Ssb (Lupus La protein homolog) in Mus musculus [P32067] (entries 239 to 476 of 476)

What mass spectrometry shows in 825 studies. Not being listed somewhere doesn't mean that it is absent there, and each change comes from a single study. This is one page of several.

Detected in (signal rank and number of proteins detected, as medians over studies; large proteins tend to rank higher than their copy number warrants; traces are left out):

• cornea: rank 480 of 1100 (1 study)
• granulosa cells: rank 810 of 3200 (1 study)
• late 1-cell embryo: rank 1000 of 5200 (2 studies, 850 to 1200)
• spleen T cells: rank 840 of 3300 (1 study)
• tail tendon: rank 700 of 2300 (1 study)
• kidney tubules: rank 1100 of 6100 (2 studies, 1000 to 1300)
• synovial fluid: rank 660 of 2000 (1 study)
• cultured hippocampal neurons: rank 1000 of 4400 (1 study)
• small intestine epithelium: rank 990 of 4200 (2 studies, 980 to 1000)
• hepatocytes: rank 950 of 3900 (5 studies, 560 to 1500)
• NCU10K cells: rank 920 of 3600 (1 study)
• C2C12 myotubes: rank 940 of 3700 (4 studies, 710 to 2400)
• monocytic MDSCs: rank 670 of 1900 (1 study)
• cerebral cortex: rank 1100 of 4500 (15 studies, middle half 830 to 1500)
• intestinal crypts: rank 960 of 3800 (2 studies, 360 to 1600)
• cardiomyocytes: rank 1200 of 5800 (2 studies, 1000 to 1300)
• oocytes: rank 840 of 2800 (6 studies, 460 to 1400)
• heart left ventricle: rank 1000 of 4200 (5 studies, 560 to 1600)
• back skin dermis: rank 690 of 1900 (1 study)
• dendritic cells: rank 380 of 560 (1 study)
• kidney: rank 1100 of 5100 (26 studies, middle half 780 to 1500)
• small mesenteric artery: rank 530 of 1100 (1 study)
• colon tuft cells: rank 460 of 830 (1 study)
• cardiac endothelial cells: rank 750 of 2100 (1 study)
• gonadal white adipocytes: rank 1400 of 7600 (1 study)
• prostate: rank 920 of 3100 (2 studies, 800 to 1000)
• hepatocellular carcinoma tumor: rank 550 of 1100 (1 study)
• 8-cell embryo: rank 1000 of 3900 (2 studies, 990 to 1100)
• muscle-tendon junction: rank 980 of 3400 (1 study)
• striatum: rank 1200 of 5100 (9 studies, middle half 1100 to 1600)
• liver-recruited macrophages: rank 1200 of 4600 (1 study)
• colon enterocytes: rank 660 of 1500 (1 study)
• olfactory bulb: rank 1000 of 3600 (3 studies, 640 to 1200)
• late 2-cell embryo: rank 1200 of 5200 (2 studies, 1100 to 1400)
• nucleus accumbens: rank 1300 of 5400 (1 study)
• cerebellum: rank 1000 of 3600 (11 studies, middle half 800 to 1100)
• liver: rank 1200 of 4800 (91 studies, middle half 880 to 1500)
• brain: rank 1200 of 4400 (45 studies, middle half 810 to 1400)
• intestinal epithelial cells: rank 1500 of 7300 (1 study)
• epididymal white adipose tissue: rank 1200 of 4800 (5 studies, 360 to 2900)
• middle cerebral artery: rank 590 of 1100 (1 study)
• ventral tegmental area: rank 1000 of 3200 (1 study)
• trachea: rank 650 of 1300 (1 study)
• full-grown oocytes: rank 1000 of 3200 (2 studies, 950 to 1100)
• Renca cells: rank 570 of 920 (1 study)
• colon secretory progenitor cells: rank 640 of 1100 (1 study)
• 1-cell embryo: rank 950 of 2500 (1 study)
• cortico-hippocampal neurons: rank 1200 of 3800 (1 study)
• 4-cell embryo: rank 1200 of 3600 (2 studies, 1100 to 1300)
• gonadal adipose tissue: rank 1600 of 6400 (1 study)
• tendon: rank 1100 of 3000 (2 studies)
• hippocampus: rank 1300 of 4300 (42 studies, middle half 1100 to 1600)
• hippocampal slice culture: rank 850 of 1800 (1 study)
• tibialis anterior muscle: rank 1100 of 3000 (1 study)
• mixed forebrain culture: rank 1200 of 3300 (1 study)
• primary hepatocytes: rank 1400 of 4900 (2 studies, 1400 to 1500)
• hippocampal CA pyramidal cell layer: rank 1300 of 3800 (1 study)
• colonic mucus: rank 820 of 1500 (1 study)
• hypothalamus: rank 1600 of 6000 (7 studies, 860 to 2600)
• frontal cortex: rank 1600 of 5400 (2 studies, 1500 to 1600)
• aortic arch: rank 930 of 1900 (2 studies, 640 to 1200)
• cortex: rank 1400 of 4200 (3 studies, 1300 to 2800)
• brainstem: rank 1500 of 5000 (2 studies, 1300 to 1700)
• kidney (Mus musculus with Mouse kidney parvovirus): rank 980 of 2100 (1 study)
• oocytes and preimplantation embryos: rank 1100 of 2600 (1 study)
• peripheral nerve: rank 1200 of 2900 (1 study)
• spinal cord: rank 1300 of 3500 (3 studies, 1200 to 2100)
• visceral adipose tissue: rank 2100 of 8700 (1 study)
• 2-cell embryo: rank 1100 of 2200 (1 study)
• cochlea: rank 800 of 1300 (1 study)
• brown adipose tissue: rank 1500 of 4600 (9 studies, middle half 1500 to 1800)
• superior mesenteric artery: rank 1100 of 2400 (1 study)
• motor cortex: rank 1000 of 2100 (1 study)
• right atrium: rank 1700 of 5500 (2 studies, 1500 to 1900)
• sciatic nerve: rank 1700 of 5500 (6 studies, 880 to 2000)
• corpus callosum: rank 1600 of 5100 (2 studies, 1400 to 1900)
• left atrium: rank 1700 of 5300 (2 studies, 1600 to 1800)
• skeletal muscle: rank 1400 of 3700 (12 studies, middle half 1000 to 1700)
• heart: rank 1500 of 4200 (26 studies, middle half 1200 to 1900)
• subcutaneous white adipose tissue: rank 1900 of 6100 (3 studies, 1700 to 2000)
• mammary xenograft tumor (Homo sapiens with Mus musculus): rank 2200 of 8100 (1 study)
• suprachiasmatic nucleus: rank 950 of 1500 (1 study)
• lacrimal gland: rank 940 of 1500 (1 study)
• aorta: rank 1600 of 4000 (4 studies, 1200 to 1900)
• bone marrow-derived macrophages (Mus musculus with Mycobacterium avium): rank 1200 of 2100 (1 study)
• dentate gyrus: rank 1600 of 3800 (2 studies, 1500 to 1700)
• renal proximal tubule cells: rank 1200 of 2000 (1 study)
• adipose tissue: rank 2100 of 6500 (1 study)
• midbrain: rank 1900 of 5100 (1 study)
• right ventricle: rank 1900 of 4800 (4 studies, 1400 to 2300)
• left ventricle: rank 1900 of 4800 (5 studies, 1400 to 2200)
• soleus muscle: rank 1900 of 4800 (5 studies, 950 to 2500)
• pulmonary artery smooth muscle cells: rank 1300 of 2200 (1 study)
• subcutaneous adipose tissue: rank 2300 of 6200 (2 studies, 2100 to 2600)
• cecal contents (microbial community with Mus musculus): rank 1300 of 1800 (1 study)
• cerebrospinal fluid: rank 1600 of 2800 (1 study)
• cerebral microvessels: rank 1600 of 2300 (1 study)
• rectus femoris muscle: rank 1700 of 2700 (1 study)
• medial prefrontal cortex: rank 1600 of 2400 (1 study)
• Purkinje cells: rank 1800 of 2600 (1 study)
• heart infarct border zone: rank 1900 of 2900 (1 study)
• sperm: rank 2700 of 4600 (2 studies, 2100 to 3400)
• hippocampal graft (Homo sapiens with Mus musculus): rank 5100 of 7600 (1 study)

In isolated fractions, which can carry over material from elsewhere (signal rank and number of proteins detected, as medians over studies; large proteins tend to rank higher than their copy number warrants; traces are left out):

• liver, nucleus: rank 51 of 2800 (1 study)
• brain, nucleus: rank 57 of 3100 (1 study)
• brain, pericentric heterochromatin: rank 75 of 2800 (1 study)
• liver, pericentric heterochromatin: rank 66 of 2100 (1 study)
• iKras PDAC cells, RNA-bound proteins (OOPS interface): rank 79 of 2200 (1 study)
• retina outer nuclear layer, outer nuclear layer: rank 99 of 3200 (1 study)
• forebrain excitatory neurons, nucleus: rank 86 of 2100 (1 study)
• bone marrow-derived dendritic cells, phagosomes: rank 99 of 2300 (1 study)
• C2C12 cells, nucleus: rank 160 of 5800 (1 study)
• embryonic fibroblasts, chromatin gradient fraction 5: rank 51 of 570 (1 study)
• leptotene/zygotene spermatocytes, chromatin: rank 93 of 1700 (1 study)
• embryonic stem cells, chromatin: rank 150 of 3400 (6 studies, 53 to 420)
• early differentiated embryonic stem cells, chromatin: rank 190 of 4200 (1 study)
• epiblast stem cells, chromatin: rank 190 of 4000 (1 study)
• pluripotent stem cells, chromatin: rank 260 of 5600 (1 study)
• embryonic stem cells, nucleus: rank 230 of 4200 (3 studies, 52 to 320)
• neocortex, polysomes: rank 170 of 2000 (1 study)
• pachytene/diplotene/diakinesis spermatocytes, chromatin: rank 180 of 2000 (1 study)
• bone marrow, cytoplasm: rank 330 of 7300 (1 study)
• mesothelial cells, cytosol: rank 260 of 4200 (1 study)
• hepatic stellate cells, cytosol: rank 230 of 3100 (1 study)
• brain endothelial cells, extracellular vesicles: rank 300 of 4900 (1 study)
• testis, 80S ribosomes: rank 160 of 1400 (1 study)
• C2C12 cells, cytoplasm: rank 360 of 6900 (1 study)
• brain microvessels, microvascular fragments: rank 430 of 9100 (1 study)
• embryonic stem cells, nuclear extract: rank 260 of 3200 (2 studies, 260 to 270)
• macrophages, ribosomes: rank 180 of 1400 (1 study)
• bone marrow, membranes: rank 460 of 8500 (1 study)
• neocortex, 80S ribosomes: rank 240 of 2200 (1 study)
• small intestinal epithelial cells, cytosol: rank 380 of 4900 (1 study)
• embryonic fibroblasts, chromatin gradient fraction 4: rank 240 of 1900 (1 study)
• MH-S cells, extracellular vesicles: rank 360 of 4300 (1 study)
• embryonic stem cells, mitotic chromosomes: rank 320 of 3100 (1 study)
• embryonic stem cells, cytosol: rank 330 of 3300 (1 study)
• embryonic stem cells, ribosome-associated proteins: rank 160 of 730 (1 study)
• brain, RNA-bound proteins (XRNAX): rank 160 of 670 (1 study)
• MIN6 cells, extracellular vesicles: rank 210 of 1100 (1 study)
• embryonic stem cells, ribosome pellet: rank 190 of 730 (1 study)
• cytotoxic T cells, extracellular vesicles: rank 270 of 1500 (1 study)
• embryonic fibroblasts, chromatin gradient fraction 2: rank 310 of 1900 (1 study)
• embryonic fibroblasts, chromatin gradient fraction 3: rank 220 of 990 (1 study)
• spleen, integral membranes: rank 350 of 2200 (1 study)
• MC38 cells, culture medium: rank 320 of 1800 (1 study)
• stem cells, chromatin: rank 520 of 4300 (1 study)
• B16-F10 cells, protein aggregates: rank 300 of 1400 (1 study)
• cancer-associated fibroblasts, culture medium: rank 480 of 3400 (1 study)
• mesothelial cells, membranes: rank 640 of 6000 (1 study)
• hepatic stellate cells, membranes: rank 520 of 3900 (1 study)
• embryonic fibroblasts, membranes: rank 520 of 3700 (1 study)
• pancreas, soluble fraction: rank 550 of 4000 (1 study)
• liver, post-nuclear supernatant: rank 550 of 3800 (1 study)
• gonadal white adipocytes, culture medium: rank 760 of 6900 (1 study)
• cortical neuron soma, soma: rank 710 of 5800 (1 study)
• cerebral cortex, cytosol: rank 860 of 8200 (1 study)
• cortical neurons, membranes: rank 440 of 1900 (1 study)
• liver, nuclear extract: rank 810 of 6500 (1 study)
• heart left ventricle, soluble fraction: rank 630 of 3800 (1 study)
• retina photoreceptor segments, photoreceptor segments: rank 570 of 3000 (1 study)
• retina, membranes: rank 680 of 4200 (1 study)
• frontal cortex, synaptosomes: rank 600 of 3000 (1 study)
• hippocampus, cytosol: rank 1000 of 7800 (1 study)
• small intestinal epithelial cells, membranes: rank 930 of 6400 (1 study)
• kidney, nuclear extract: rank 1000 of 7200 (1 study)
• dermal microvascular endothelial cells, extracellular vesicles: rank 690 of 3300 (1 study)
• iKras PDAC cells, OOPS organic phase: rank 670 of 2600 (1 study)
• T-cell blasts, exosomes: rank 740 of 3100 (1 study)
• bone marrow neutrophils, neutrophil extracellular traps: rank 920 of 4600 (1 study)
• cortical cultures, culture medium: rank 700 of 2500 (1 study)
• cortical cultures, culture medium (Mus musculus with Human alphaherpesvirus 1): rank 720 of 2600 (1 study)
• cerebral cortex, synaptoneurosomes: rank 1300 of 8600 (1 study)
• J774 macrophages, light membranes: rank 800 of 3100 (1 study)
• E0771 LM2 cells, plasma membrane: rank 850 of 3300 (1 study)
• lung, nuclear extract: rank 1300 of 7400 (1 study)
• 8661 pancreatic cancer cells, culture medium: rank 780 of 2600 (1 study)
• spinal cord, insoluble fraction: rank 940 of 3800 (1 study)
• primary myoblasts, cytoplasm: rank 960 of 3800 (1 study)
• liver, cytoplasm: rank 1300 of 6600 (1 study)
• bone marrow neutrophils, neutrophil extracellular traps (Mus musculus with SFTS virus): rank 1200 of 4200 (1 study)
• heart, membranes: rank 1400 of 4900 (1 study)

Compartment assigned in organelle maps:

• nucleus: liver, RAW264.7 cells
• cytosol (UniProt gives nucleus): RAW264.7 cells

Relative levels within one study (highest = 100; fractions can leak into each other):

• blastocyst 100, metaphase II oocytes 29, 1-cell embryo 28, germinal vesicle oocytes 27, down to 4-cell embryo 14
• thymus 100, spleen 66, lung 14, kidney 2
• blastocyst 100, MII oocytes 56, late 1-cell embryo 52, morula 52, down to late 2-cell embryo 40
• microglia 100, BV-2 cells 41, cultured microglia 30
• small intestine 100, bone marrow 98, large intestine 82, spleen 73, down to skeletal muscle 32
• paw skin 100, dorsal root ganglion 91, dorsal spinal cord 48, sciatic nerve 31
• fractions of neural stem cells: cytosol 100, nucleus 56, whole 49
• retina 100, rod photoreceptors 63, cone photoreceptors 35
• fractions of 4T1 cells: large extracellular vesicles 100, 2800 g pellet 98, small extracellular vesicles 85, blebbisomes 31, down to motile vesicles 12

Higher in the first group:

• secreted proteins in concentrated culture supernatant of mouse 9091 pancreatic cancer cells | trametinib plus nintedanib (7 days) vs untreated | 1.6× (n=3)
• aorta of Ldlr-deficient mice | high-fat diet vs regular chow diet, 3 months | 1.6× (n=4)
• blastocysts from C57BL/6J female x PWK/PhJ male mice, cultured in vitro from 8-cell embryos vs full-grown oocytes of C57BL/6J female mice | blastocyst vs full-grown oocyte | 2.8× (n=2)
• single pre-implantation mouse embryos | mTOR inhibitor (2 days) vs normal E4.5 | 1.6× (n=5)
• hearts of mice | AAV wild-type Rbm20 vs PBS, in wild-type mice | 1.4× (n=4)
• heart of mice fed regular chow or nicotinamide riboside chow | Taz knockout vs wild type, both on regular chow | 1.7× (n=6)
• kidney of adult mice | unilateral ureteral obstruction vs sham operation | 2.5× (n=5)
• oocyte-like cells (mini-oocytes) induced in culture from mouse embryonic stem cells vs fully grown oocytes collected from ovaries of mice | 4F mini-oocytes (day 21) vs in vivo fully grown oocytes | 1.8× (n=3)
• phagosomes isolated from RAW264.7 mouse macrophages | IFN-γ activation vs resting | quantified only in IFN-γ (n=3)
• right ventricle of mice | Pkp2 conditional knockout vs control | 1.6× (n=5)
• tears of adult female mice | corneal abrasion (18 h) vs basal, in Pax6+/+ mice | 1.8× (n=5)
• triceps muscle of mice | exercise training vs sedentary | 2.3× (n=5)

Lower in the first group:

• brain of C57BL/6J mice | 4 weeks vs 1 week of age | 1.8× (n=9)
• isolated colonic epithelial cells of mice | epithelial Dhps deletion vs floxed control, both infected with Citrobacter rodentium | 1.6× (n=3)
• EpCAM+ colonic epithelial cells sorted from distal colon of C57BL/6 mice | wild-type C. rodentium-attached cells (6 dpi) vs uninfected | 1.4× (n=3)
• EpCAM+ colonic epithelial cells sorted from distal colon of C57BL/6 mice | CRM12 C. rodentium-attached cells (6 dpi) vs uninfected | 1.5× (n=3)
• EpCAM+ colonic epithelial cells sorted from distal colon of C57BL/6 mice | C. rodentium-attached vs non-attached cells, wild-type infection at 6 dpi | 1.4× (n=3)
• EpCAM+ colonic epithelial cells sorted from distal colon of C57BL/6 mice | C. rodentium-attached vs non-attached cells, CRM12 infection at 6 dpi | 1.6× (n=3)
• neutrophils differentiated from mouse Hoxb8 cells for 4 days vs mouse Hoxb8 cell-derived progenitors, before differentiation | day 4 neutrophils vs day 0 progenitors, control cells | 2.2× (n=3)
• mini-gut organoids grown from mouse Lgr5+ intestinal stem cells in Matrigel | differentiated enterocyte-like state (Wnt inhibition with IWP-2) vs crypt-like state (Wnt stimulation with CHIR99021) | 1.6× (n=3)
• mini-gut organoids grown in Matrigel from mouse Lgr5+ intestinal stem cells | differentiated (Wnt inhibition, IWP-2) vs crypt-like (Wnt stimulation, CHIR99021) | 1.6× (n=3)
• kidney of C57BL/6J mice | 4 weeks vs 1 week of age | 1.7× (n=10)
• quiescent primary lung fibroblasts from mice, grown to confluence in culture | 450 mOsm/l medium vs 350 mOsm/l control, both at 37 °C | 1.3× (n=2)
• polysome fraction from neocortex of CD-1 mice | E17 vs E15.5 | 1.6× (n=3)

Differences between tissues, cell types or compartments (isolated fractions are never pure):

• extracellular vesicles from mouse 4T1 breast cancer cells | MoVes vs small EVs | 6.2× lower (n=3)
• extracellular vesicles from mouse 4T1 breast cancer cells | MoVes vs large EVs | 9.4× lower (n=3)
• Mus musculus | isolated brain endothelial cells vs full brain tissue | 2.8× higher (n=4)
• Mus musculus | cerebellum vs frontal cortex | 1.6× higher (n=8)
• Mus musculus | secretory progenitors and deep crypt secretory cells vs stem cells | 2.6× lower (n=3)
• Mus musculus | dentate gyrus granule cells vs CA pyramidal cells | 2× higher (n=2)
• Mus musculus | dorsal spinal cord vs dorsal root ganglia | 1.9× lower (n=6)
• Mus musculus | abscess vs cortex, 4 days post infection | 2.2× higher (n=3)
• Mus musculus | lung vs kidney | 6.3× higher (n=3)
• Mus musculus membranes | lung vs liver | 7.1× higher (n=3)
• Mus musculus nuclear extract | lung vs liver, ZT7 | 1.5× lower (n=3)
• mouse neural stem cells | nucleus vs cytosol | 1.7× lower (n=4)
• Mus musculus | outer nuclear layer vs photoreceptor segments, in control mice | 7× higher (n=6)
• Mus musculus T-cell blasts | TIS vs parental cell lysate | 8.8× lower (n=3)
• Mus musculus T-cell blasts | exosomes vs parental cell lysate | 2.2× lower (n=3)
• Mus musculus T-cell blasts | TIS vs parental cell lysate | 4.9× lower (n=3)

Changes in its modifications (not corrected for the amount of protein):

• S219 phosphorylation (P32067): hippocampus of adult male C57BL/6N mice | pilocarpine-induced status epilepticus vs mock treatment, both 4 h after, diazepam given to both | 3.7× higher (n=4)
• S92 phosphorylation (P32067): mouse Ba/F3 pro-B cells expressing JAK2 | JAK2 V617F vs wild-type JAK2, both untreated | 1.7× lower (n=4)
• S92 phosphorylation (P32067): quiescent primary lung fibroblasts from mice, grown to confluence in culture | 32 °C vs 37 °C, both in 350 mOsm/l medium | 1.8× lower (n=2)
• S94 phosphorylation (P32067): mouse Ba/F3 pro-B cells expressing JAK2 | EPO vs untreated, wild-type JAK2 | 2.4× higher (n=4)